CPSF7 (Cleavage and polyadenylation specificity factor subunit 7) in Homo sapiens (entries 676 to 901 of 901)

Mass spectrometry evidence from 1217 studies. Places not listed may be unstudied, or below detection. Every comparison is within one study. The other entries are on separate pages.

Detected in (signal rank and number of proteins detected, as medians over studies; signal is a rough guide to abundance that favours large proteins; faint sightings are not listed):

- bone marrow stromal stem cells | rank 2200 of 3700 (1 study)
- HGEK-16 gingival keratinocytes (Homo sapiens with Aggregatibacter actinomycetemcomitans) | rank 2100 of 3300 (1 study)
- epidermis of skin equivalent | rank 2200 of 3700 (1 study)
- pancreatic stroma | rank 2700 of 5300 (1 study)
- bronchial epithelial cells (Homo sapiens with Severe acute respiratory syndrome-related coronavirus) | rank 2700 of 5400 (1 study)
- mature monocyte-derived dendritic cells (Homo sapiens with human herpesvirus 1) | rank 2300 of 3800 (1 study)
- high-grade glioma | rank 2200 of 3500 (2 studies, 1300 to 3000)
- skull | rank 2400 of 4200 (2 studies, 2300 to 2600)
- thoracic aorta | rank 3100 of 6800 (1 study)
- C3A cells | rank 2200 of 3400 (1 study)
- monocyte-derived mature dendritic cells (Homo sapiens with Human alphaherpesvirus 1) | rank 2400 of 3900 (1 study)
- N/TERT keratinocytes | rank 2600 of 4700 (1 study)
- adipose-derived stem cells | rank 2100 of 3100 (1 study)
- bronchial epithelial cells | rank 2300 of 3700 (3 studies, 990 to 2600)
- colon goblet cells | rank 3200 of 6800 (1 study)
- OMM2.5 cells | rank 2200 of 3400 (1 study)
- monocyte-derived mature dendritic cells (Homo sapiens with Human alphaherpesvirus 2) | rank 2400 of 3900 (1 study)
- lung microvascular endothelial cells | rank 2700 of 4600 (1 study)
- HGEK-16 gingival keratinocytes (Homo sapiens with Aggregatibacter aphrophilus) | rank 2300 of 3300 (1 study)
- skin-derived mast cells | rank 2500 of 4100 (1 study)
- HBEC3-KT cells | rank 2700 of 4600 (1 study)
- temporal cortex | rank 2900 of 5300 (1 study)
- heart left ventricle | rank 3300 of 6800 (2 studies, 2900 to 3700)
- hippocampus | rank 2600 of 4200 (1 study)
- HGEK-16 gingival keratinocytes (Homo sapiens with Aggregatibacter aphrophilus with Aggregatibacter actinomycetemcomitans) | rank 2300 of 3300 (1 study)
- mature monocyte-derived dendritic cells (Homo sapiens with human herpesvirus 2) | rank 2500 of 3800 (1 study)
- mature monocyte-derived dendritic cells | rank 2500 of 3800 (1 study)
- bile duct | rank 2800 of 4600 (1 study)
- urinary bladder | rank 2800 of 4600 (1 study)
- substantia nigra | rank 3100 of 5200 (1 study)
- right atrium | rank 3100 of 5200 (1 study)
- bronchoalveolar lavage fluid | rank 2900 of 4600 (1 study)
- brainstem | rank 2700 of 4000 (1 study)
- interventricular septum | rank 3300 of 5400 (1 study)
- intracellular in epithelial cells (Pseudomonas aeruginosa with Homo sapiens) | rank 2900 of 4200 (1 study)
- skull bone marrow | rank 3000 of 4300 (1 study)
- dental pulp stem cells | rank 3000 of 4400 (1 study)
- vertebra bone marrow | rank 3500 of 5400 (1 study)
- HFFF-TERT fibroblasts (Homo sapiens with human cytomegalovirus) | rank 3600 of 5800 (1 study)
- entorhinal cortex | rank 3300 of 4800 (1 study)
- perirhinal cortex | rank 3400 of 4900 (1 study)
- NCI-H929 cells | rank 4500 of 8500 (1 study)
- left ventricle | rank 4000 of 6200 (3 studies, 2500 to 4300)
- left atrium | rank 3700 of 5300 (1 study)

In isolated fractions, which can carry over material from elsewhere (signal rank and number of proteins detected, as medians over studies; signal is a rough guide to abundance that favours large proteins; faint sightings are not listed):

- HEK293T cells, gel filtration complex fractions | rank 150 of 1500 (1 study)
- HEK293 cells, nucleoplasm | rank 260 of 3700 (2 studies, 38 to 470)
- HEK293F cells, nucleus | rank 310 of 5100 (1 study)
- U2OS cells, nucleus | rank 250 of 3100 (1 study)
- OMM2.5 cells, extracellular vesicles | rank 180 of 1600 (1 study)
- HEK293 cells, exported nanoparticle-condensate complexes | rank 240 of 2500 (1 study)
- BEAS-2B cells, nucleus | rank 320 of 3600 (1 study)
- MDA-MB-231 cells, nucleus | rank 390 of 4600 (1 study)
- Huh7 cells, nucleus | rank 390 of 4200 (1 study)
- SU-DHL-5 cells, chromatin | rank 380 of 3400 (1 study)
- HEK293 cells, Sarkosyl-soluble fraction | rank 420 of 3300 (1 study)
- REH cells, nucleus | rank 270 of 1400 (1 study)
- HEK293T cells, FUS droplets | rank 360 of 2400 (1 study)
- RPE1 cells, chromatin | rank 580 of 4600 (1 study)
- fibroblasts, nucleus (Homo sapiens with Murine respirovirus) | rank 700 of 6600 (1 study)
- stomach, ultrafiltrate below 10 kDa | rank 360 of 1700 (1 study)
- HD-MB03 cells, nucleus | rank 420 of 2200 (1 study)
- U2OS cells, chromatin | rank 540 of 3600 (2 studies, 280 to 810)
- fibroblasts, nucleus | rank 740 of 6600 (1 study)
- HAP1 cells, nucleus | rank 550 of 2400 (1 study)
- foreskin fibroblasts, nucleus | rank 760 of 4500 (1 study)
- fetal cortex cerebroids, soluble ECM fraction | rank 610 of 2800 (1 study)
- K562 cells, NP-40-soluble fraction | rank 880 of 5400 (1 study)
- engineered vascular tissue, ECM-enriched extract (guanidine) | rank 1100 of 7800 (1 study)
- naive pluripotent stem cells, chromatin | rank 940 of 5600 (1 study)
- kidney organoids, cellular fraction | rank 820 of 4100 (1 study)
- KBM-7 cells, chromatin | rank 770 of 3200 (1 study)
- rhabdomyosarcoma cells, membranes | rank 900 of 4500 (1 study)
- BLaER1 cells, chromatin | rank 970 of 4800 (1 study)
- HEK293T cells, microsomes | rank 1100 of 6400 (1 study)
- HCT116 cells, nucleus | rank 880 of 3700 (2 studies, 500 to 1300)
- pancreatic cancer cell lines, nucleus | rank 790 of 2800 (1 study)
- HEK293 cells, chromatin | rank 1100 of 4500 (1 study)
- retina, lysis buffer extract | rank 1100 of 4400 (1 study)
- IMR-90 cells, soluble fraction | rank 1600 of 7100 (1 study)
- glioblastoma cells, mitochondria-associated membranes | rank 1700 of 7500 (1 study)
- foreskin fibroblasts, cytoplasm | rank 1600 of 5900 (1 study)
- metastatic melanoma tissue, extracellular vesicles | rank 1800 of 6000 (1 study)
- engineered vascular tissue, soluble extract | rank 2100 of 8100 (1 study)
- IMR-90 cells, insoluble fraction | rank 2000 of 7300 (1 study)

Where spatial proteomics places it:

- nucleus | U2OS cells, NCI-H1568 cells, NCI-H1975 cells, NCI-H2009 cells, NCI-H727 cells, HEK293 cells, SGBS preadipocytes, THP-1 cells, CFBE41o- cells
- nucleosol | HCC827 cells, MCF7 cells, NCI-H322 cells

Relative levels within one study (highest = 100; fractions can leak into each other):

- neural progenitor cells 100, cortical neurons 90, induced pluripotent stem cells 40
- HT-29 cells 100, induced pluripotent stem cells 58, RKO cells 56
- Caki-1 cells 100, ECRF24 cells 78, Caki-2 cells 53, ACHN cells 49, down to A-498 cells 33
- KOPN-8 cells cell surface 100, BEL-1 cells cell surface 72, REH cells cell surface 56, SEM cells cell surface 55, down to TOM-1 cells cell surface 44
- KG-1a cells 100, NB4 cells 47, RS4;11 cells 46, SKM-1 cells 44, down to MM6 cells 23
- TT cells 100, SU.86.86 cells 73, KYSE-270 cells 66, COR-L24 cells 48
- embryonic stem cells 100, 2102Ep cells 37, foreskin fibroblasts 19
- SNU-182 cells 100, Huh7 cells 82, HuH-1 cells 61, HuH-6 cells 61, down to SNU-387 cells 44
- SNU-182 cells 100, Huh7 cells 82, PH5CM-LTb1 cells 80, PH5CH-LTm cells 73, down to SNU-387 cells 44
- fractions of neural stem cells: nucleus 100, whole 38, cytosol 19
- fractions of HEK293T cells: whole 100, microsomes 60, REEP5-positive ER membrane vesicles 29
- fractions of HEK293T cells: whole 100, microsomes 49, SEC61b-positive ER membrane vesicles 48

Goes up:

- actinomycin D + nutlin-3a vs untreated — human A549 lung carcinoma cells (lysate) — 2-fold (n=3)
- triple-negative breast tumor vs matched adjacent non-tumor tissue — surgically resected breast tissue from patients with triple-negative breast cancer — 1.7-fold (n=9)
- day 25 vs day 0 of differentiation — human cerebral organoids derived from stem cells — 1.4-fold (n=4)
- day 43 vs day 0 of differentiation — human cerebral organoids derived from stem cells — 1.4-fold (n=4)
- embryoid bodies vs iPSCs — embryoid bodies differentiated from human hi12 iPSCs vs human hi12 induced pluripotent stem cells — 1.5-fold (n=3)
- indisulam (24 h) vs DMSO — human HCT116 cells — 1.6-fold (n=6)
- heat shock vs control — crude chromatin fraction of human HEK293 cells — 1.6-fold (n=3)
- HCMV infection (72 h) vs mock, in wild-type cells — human HFF-1 foreskin fibroblasts — 1.6-fold (n=4)
- day 8 vs day 0 of neuronal differentiation — H9 human embryonic stem cells differentiating into induced neurons by NGN2 induction — 1.4-fold (n=2)
- day 10 vs day 0 of neuronal differentiation — H9 human embryonic stem cells differentiating into induced neurons by NGN2 induction — 1.4-fold (n=2)
- day 12 vs day 0 of neuronal differentiation — H9 human embryonic stem cells differentiating into induced neurons by NGN2 induction — 1.4-fold (n=2)
- iPSC 201B7 vs parental dermal fibroblasts — human induced pluripotent stem cells 201B7 vs human dermal fibroblasts HDF1388 in culture — 1.5-fold (n=3)
- JC polyomavirus infection (day 14) vs mock infection — small extracellular vesicles from the supernatant of human iPSC-derived astrocytes — 5-fold (n=4)
- JC polyomavirus infection (day 28) vs mock infection — small extracellular vesicles from the supernatant of human iPSC-derived astrocytes — quantified only in JCPyV D28 (n=4)
- activation for 6 h vs unstimulated — human Jurkat T cells — 1.6-fold (n=3)
- activation for 18 h vs unstimulated — human Jurkat T cells — 1.8-fold (n=3)
- chronic BRAF-inhibitor resistant vs parental, both DMSO-treated — human K029A melanoma cells — 1.6-fold (n=3)
- hepatocellular carcinoma tumor vs adjacent non-tumor tissue — liver tissue from patients with hepatocellular carcinoma — 2.3-fold (n=124)
- lymphocyte-rich hepatocellular carcinoma vs adjacent normal tissue — formalin-fixed paraffin-embedded liver tissue from patients with hepatocellular carcinoma — 1.5-fold (n=13)
- LNCaP prostate cancer cells vs benign RWPE-1 cells, both in MEM — human LNCaP prostate cancer cells vs human RWPE-1 benign prostate epithelial cells — 1.5-fold (n=3)
- doxycycline-induced expanded PABPN1 (Ala16) vs vehicle — soluble nuclear fraction of human MB135 myoblasts with inducible PABPN1 Ala16 — 1.5-fold (n=3)
- co-culture with neural progenitor cells vs spheroids alone — human MCF-7 breast cancer cells FACS-sorted from 3D spheroids — 1.5-fold (n=4)
- 100 nM crenolanib vs DMSO control — extracellular vesicles secreted by human MOLM-14 acute myeloid leukemia cells — 1.8-fold (n=3)
- 10 nM crenolanib plus 50 nM HPI-1 vs DMSO control — extracellular vesicles secreted by human MOLM-14 acute myeloid leukemia cells — 1.8-fold (n=3)
- neural progenitor cells vs pluripotent stem cells — neural progenitor cells differentiated from human induced pluripotent stem cells vs human induced pluripotent stem cells — 2.6-fold (n=6)
- day 21 neural stem cells vs day 0 iPSCs — 3D neural stem cell spheroids derived from human SBAD2 iPSCs by neural induction vs human SBAD2 induced pluripotent stem cells — 1.7-fold (n=5)
- pancreatoblastoma vs normal — formalin-fixed paraffin-embedded pancreas tissue from people — 2.5-fold (n=9)
- 500 nM brequinar (7 days) vs DMSO — human PaTu-8902 pancreatic cancer cells — 1.3-fold (n=3)
- 8 days vs 0 min of differentiation — human pluripotent stem cells differentiating into cerebral organoids — 1.3-fold (n=4)
- TNF plus cycloheximide (24 h) vs before treatment — culture supernatant of human THP-1 cells — 1.8-fold (n=4)
- TNF plus Smac mimetic plus IDN-6556 (7 h) vs untreated — culture supernatant of human U937 cells — 2.7-fold (n=4)

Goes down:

- PeS-9 (4 µM, 48 h) vs DMSO vehicle — human 22Rv1 prostate cancer cells — 1.6-fold (n=3)
- dBET6-resistant vs parental — human A1847 ovarian cancer cells — 2.1-fold (n=4)
- thalidomide-degrader-resistant vs parental — human A1847 ovarian cancer cells — 1.9-fold (n=4)
- EBV infection (14 days) vs uninfected — primary B cells isolated from human peripheral blood and cultured — 1.3-fold (n=3)
- EBV infection (28 days) vs uninfected — primary B cells isolated from human peripheral blood and cultured — 1.4-fold (n=3)
- Httex1 72Q vs Httex1 16Q — urea-soluble insoluble fraction of human HEK293 cells transfected with huntingtin exon 1 constructs — 2-fold (n=3)
- day 12 of HC3X differentiation vs day 0 undifferentiated — human induced pluripotent stem cells undergoing hepatogenic differentiation — 1.7-fold (n=4)
- day 20 of HC3X differentiation vs day 0 undifferentiated — human induced pluripotent stem cells undergoing hepatogenic differentiation — 1.7-fold (n=4)
- 25 µM mitragynine (24 h) vs DMSO vehicle — human HT-29 colorectal adenocarcinoma cells — 1.6-fold (n=5)
- ionizing radiation-induced senescence vs proliferating cells — human hTERT RPE-1 retinal pigment epithelial cells — 1.8-fold (n=4)
- 9 days of differentiation vs undifferentiated iPSCs — human iPSC-derived NGN2-induced glial-free excitatory neurons (igNeurons) differentiated from iPSCs — 1.7-fold (n=3)
- day 40 neurons vs undifferentiated iPSCs — human iPSC-derived NGN2-induced glial-free excitatory neurons (igNeurons) differentiated from iPSCs — 3.6-fold (n=3)
- iPSC-derived endothelial cells (day 21) vs undifferentiated iPSCs — human iPSC-derived endothelial cells vs human induced pluripotent stem cells — 2.2-fold (n=3)
- day 10 of neuronal differentiation vs undifferentiated iPSCs — human KOLF2.1J iPSCs differentiated into neurons in culture — 2.1-fold (n=5)
- day 14 of neuronal differentiation vs undifferentiated iPSCs — human KOLF2.1J iPSCs differentiated into neurons in culture — 5.3-fold (n=5)
- day 28 of neuronal differentiation vs undifferentiated iPSCs — human KOLF2.1J iPSCs differentiated into neurons in culture — 2.3-fold (n=5)
- day 21 of differentiation vs day 0 iPSCs — human Ff-I01 iPSCs differentiated into hepatocyte-like cells in 2D culture — 1.4-fold (n=3)
- MYLIP knockdown vs non-targeting control — lysosomes isolated by Lyso-IP from human K562 CRISPRi cells (total lysosomal extract) — 1.5-fold (n=3)
- ATP6V1E1 knockdown vs non-targeting control — lysosomes isolated by Lyso-IP from human K562 CRISPRi cells (total lysosomal extract) — 1.9-fold (n=3)
- RUNX1 depletion vs control — RNA-crosslinked protein interphase (OOPS) from human KU812 cells — 1.4-fold (n=3)
- M1 macrophages vs monocytes — monocyte-derived myeloid cells from healthy human blood donors vs monocytes from healthy human blood donors — 2-fold (n=3)
- M2 macrophages vs monocytes — monocyte-derived myeloid cells from healthy human blood donors vs monocytes from healthy human blood donors — 2-fold (n=3)
- palbociclib (7 days) vs DMSO, in serum-containing medium — human MDA-MB-231 breast cancer cells — 1.8-fold (n=2)
- palbociclib (7 days) vs DMSO, serum-free medium for the last 24 h — human MDA-MB-231 breast cancer cells — 1.7-fold (n=3)
- wheldone (1 µM, 24 h) vs DMSO — human OV231 ovarian cancer cells — 1.6-fold (n=3)
- day 59 duct-like organoids vs day 13 pancreatic progenitors — pancreatic cells differentiated in vitro from human embryonic stem cell line HUES8 — 1.3-fold (n=3)
- day 8 vs day 0 of neuronal induction, 2D culture — human ReNcell neural stem cells differentiated into neurons — 1.4-fold (n=2)
- day 18 vs day 0 of neuronal induction, 2D culture — human ReNcell neural stem cells differentiated into neurons — 1.7-fold (n=2)
- day 8 vs day 0 of neuronal induction, 3D culture — human ReNcell neural stem cells differentiated into neurons — 1.4-fold (n=2)
- day 18 vs day 0 of neuronal induction, 3D culture — human ReNcell neural stem cells differentiated into neurons — 1.5-fold (n=2)
- reconditioning with whole blood vs decellularized — tissue-engineered human veins — 1.4-fold (n=15)
- aging vs control — human WI-38 fibroblast cells — 2-fold

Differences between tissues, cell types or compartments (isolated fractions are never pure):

- embryonal carcinoma cells vs foreskin fibroblasts — Homo sapiens — 2.1-fold higher (n=3)
- blood outgrowth endothelial cells vs umbilical vein endothelial cells, both untreated — Homo sapiens — 1.6-fold lower (n=3)
- nucleus vs cytosol, resting cells — Homo sapiens CD4+ T cells — 4.1-fold higher (n=3)
- isolated cerebral vessels vs bulk cortical tissue — cortical brain tissue of healthy adult humans — 2-fold higher (n=4)
- nucleus vs cytoplasm in mock-infected cells — Homo sapiens cultured cells — 36-fold higher (n=4)
- cultured fibroblasts vs cultured keratinocytes — Homo sapiens — 3.2-fold lower (n=5)
- embryonic stem cells vs foreskin fibroblasts — Homo sapiens — 4.4-fold higher (n=3)
- epithelium overlying fibroblastic foci vs IPF alveoli — laser-capture microdissected formalin-fixed lung tissue from humans — 1.9-fold higher (n=11)
- fibroblastic foci vs IPF alveoli — laser-capture microdissected formalin-fixed lung tissue from humans — 2.2-fold lower (n=12)
- foreskin fibroblasts vs H9 embryonic stem cells — Homo sapiens — 1.5-fold lower (n=3)
- nuclear vs cytoplasmic fraction, mock-infected — Homo sapiens foreskin fibroblasts — 3.2-fold higher (n=3)
- nuclear fraction vs cytoplasmic fraction — Homo sapiens HEK293F cells — 39-fold higher (n=4)
- microsomes vs cell lysate — human HEK293T cells expressing cleavable epitope-tagged REEP5 — 1.8-fold lower (n=3)
- microsomes vs cell lysate — human HEK293T cells expressing cleavable epitope-tagged SEC61b — 2.2-fold lower (n=3)
- HT-29 cells vs iPSCs — Homo sapiens — 1.7-fold higher (n=3)
- Huh-7 Lunet hepatoma cells vs HEK293 cells — Homo sapiens — 1.6-fold lower (n=4)
- HUVECs vs iPSCs — Homo sapiens — 2.2-fold lower (n=3)
- neurites vs somata, wild-type ZNF804A — Homo sapiens iPSC-derived cortical neurons — 2.2-fold lower (n=5)
- CD44-negative GLAST-negative oligodendrocyte-like cells vs CD44-positive GLAST-positive astrocyte-like cells — sorted cells of the IDH1-mutant astrocytoma-derived line LGG275 after growth factor withdrawal — 1.6-fold higher (n=3)
- MCF-7 vs HEK293 cells — Homo sapiens — 1.5-fold higher (n=3)
- nucleus vs whole cell input — human neural stem cells — 2.6-fold higher (n=4)
- nucleus vs cytosol — human neural stem cells — 5.2-fold higher (n=4)
- small membrane-bound remnants vs cell lysate — human SW620 colorectal cancer cells — quantified only in SW620 lysate (n=3)

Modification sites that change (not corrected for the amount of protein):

- K397 acetylation (Q8N684): MS-275 (3 µM, 24 h) vs untreated — human HAP1 cells — 1.3-fold lower (n=3)
- S191 phosphorylation (Q8N684): MRTX1257 (24 h) vs DMSO — human NCI-H358 lung cancer cells — 1.3-fold lower (n=4)
- S191 phosphorylation (Q8N684): 4 days vs 0 min of differentiation — human pluripotent stem cells differentiating into cerebral organoids — 1.6-fold higher (n=4)
- S191 phosphorylation (Q8N684): 8 days vs 0 min of differentiation — human pluripotent stem cells differentiating into cerebral organoids — 1.5-fold higher (n=4)
- S194 phosphorylation (Q8N684): 30 min anti-IgM stimulation vs unstimulated, both with DMSO solvent — human BL-2 Burkitt lymphoma cells — 3.1-fold higher (n=2)
- S194 phosphorylation (Q8N684): SCF (30 min) vs untreated — human skin-derived mast cells cultured from skin — quantified only in SCF 30 min (n=3)
- S194 phosphorylation (Q8N684): SCF (30 min) vs untreated — human skin-derived mast cells cultured from foreskin tissue — quantified only in SCF 30 min (n=3)
- S194 phosphorylation (Q8N684): 4 days vs 0 min of differentiation — human pluripotent stem cells differentiating into cerebral organoids — 1.4-fold higher (n=4)
- S194 phosphorylation (Q8N684): 8 days vs 0 min of differentiation — human pluripotent stem cells differentiating into cerebral organoids — 1.6-fold higher (n=4)
- S197 phosphorylation (Q8N684): 30 min anti-IgM stimulation vs unstimulated, both with DMSO solvent — human BL-2 Burkitt lymphoma cells — 2.9-fold higher (n=2)
- S197 phosphorylation (Q8N684): 8 days vs 0 min of differentiation — human pluripotent stem cells differentiating into cerebral organoids — 1.6-fold higher (n=4)
- S394 phosphorylation (Q8N684): 8 days vs 0 min of differentiation — human pluripotent stem cells differentiating into cerebral organoids — 1.5-fold higher (n=4)
- S409 phosphorylation (Q8N684): 10% serum (10 min) vs untreated — human DLD-1 cells — 4.3-fold lower (n=4)
- S409 phosphorylation (Q8N684): 10% serum (10 min) vs untreated — human MIA PaCa-2 cells — 3.4-fold lower (n=4)
- S413 phosphorylation (Q8N684): 30 min anti-IgM stimulation vs unstimulated, both with DMSO solvent — human BL-2 Burkitt lymphoma cells — 1.4-fold lower (n=2)
- S415 phosphorylation (Q8N684): 10% serum (10 min) vs untreated — human HaCaT cells — 37-fold higher (n=4)
- S423 phosphorylation (Q8N684): activation for 18 h vs unstimulated — human Jurkat T cells — 3.4-fold lower (n=3)
- S427 phosphorylation (Q8N684): activation for 18 h vs unstimulated — human Jurkat T cells — 3.1-fold lower (n=3)
- S46 phosphorylation (Q8N684): 4 days vs 0 min of differentiation — human pluripotent stem cells differentiating into cerebral organoids — 1.9-fold higher (n=4)
- S48 phosphorylation (Q8N684): hypoxia and glucose deprivation vs normoxia and glucose-replete — human 5637 bladder cancer cells — 2.1-fold lower (n=3)
- S48 phosphorylation (Q8N684): DYRK1B-SFB overexpression (doxycycline, 36 h) vs DYRK1B control line — human RPE1 epithelial cells — 1.6-fold higher (n=2)
- S48 phosphorylation (Q8N684): 2 µM rosiglitazone vs solvent control — differentiated human SGBS adipocytes at day 12 — 1.7-fold higher (n=4)
- S48 phosphorylation (Q8N684): differentiated adipocytes (solvent) vs preadipocytes — differentiated human SGBS adipocytes at day 12 vs human SGBS preadipocytes — 2.7-fold lower (n=4)
- S60 phosphorylation (Q8N684): 30 min anti-IgM stimulation vs unstimulated, both with DMSO solvent — human BL-2 Burkitt lymphoma cells — 1.3-fold higher (n=2)
- S60 phosphorylation (Q8N684): vvDD-IL2 vaccinia virus infection vs mock — human PANC-1 pancreatic carcinoma cells — 1.6-fold lower (n=4)
- S60 phosphorylation (Q8N684): USP7 inhibitor (2 h) vs untreated — human retinal pigment epithelial cells — 1.3-fold higher (n=3)
- S60 phosphorylation (Q8N684): USP7 inhibitor (4 h) vs untreated — human retinal pigment epithelial cells — 1.4-fold higher (n=2)
- S60 phosphorylation (Q8N684): okadaic acid vs untreated — human retinal pigment epithelial cells — 1.3-fold higher (n=3)
- S60 phosphorylation (Q8N684): kinase-dead DYRK1A(K188R)-SFB vs wild-type DYRK1A-SFB overexpression — human RPE-1 retinal pigment epithelial cells — 7.5-fold lower (n=4)
- S60 phosphorylation (Q8N684): 8 days vs 0 min of differentiation — human pluripotent stem cells differentiating into cerebral organoids — 1.3-fold higher (n=4)
- T203 phosphorylation (Q8N684): CT45 siRNA vs control siRNA, carboplatin — human 59M ovarian cancer cells — 1.7-fold lower (n=4)
- T203 phosphorylation (Q8N684): 30 min anti-IgM stimulation vs unstimulated, both with DMSO solvent — human BL-2 Burkitt lymphoma cells — 1.5-fold lower (n=2)
- T203 phosphorylation (Q8N684): Salmonella infection (30 min) vs uninfected — human HCT116 cells — 1.8-fold lower (n=3)
- T203 phosphorylation (Q8N684): Salmonella infection for 2 h vs 30 min — human HCT116 cells — 1.6-fold higher (n=3)
- T203 phosphorylation (Q8N684): FGF4 (1 h) vs untreated — human MCF-7 breast cancer cells — 4-fold lower (n=3)
- T203 phosphorylation (Q8N684): cisplatin for 24 h vs untreated, V5-CT45 cells — human OVCAR5 ovarian cancer cells — 1.8-fold higher (n=4)
- T203 phosphorylation (Q8N684): vvDD-IL2 vaccinia virus infection vs mock — human PANC-1 pancreatic carcinoma cells — 3.2-fold lower (n=4)
- T203 phosphorylation (Q8N684): okadaic acid vs untreated — human retinal pigment epithelial cells — 1.7-fold higher (n=3)
- T203 phosphorylation (Q8N684): DYRK1B-SFB overexpression (doxycycline, 36 h) vs DYRK1B control line — human RPE1 epithelial cells — 1.4-fold higher (n=2)
- T203 phosphorylation (Q8N684): DYRK1A(WT)-SFB overexpression vs parental — human RPE-1 retinal pigment epithelial cells — 2.3-fold higher (n=4)
- T203 phosphorylation (Q8N684): kinase-dead DYRK1A(K188R)-SFB vs wild-type DYRK1A-SFB overexpression — human RPE-1 retinal pigment epithelial cells — 2.3-fold lower (n=4)
- T203 phosphorylation (Q8N684): differentiated adipocytes (solvent) vs preadipocytes — differentiated human SGBS adipocytes at day 12 vs human SGBS preadipocytes — 2.5-fold lower (n=4)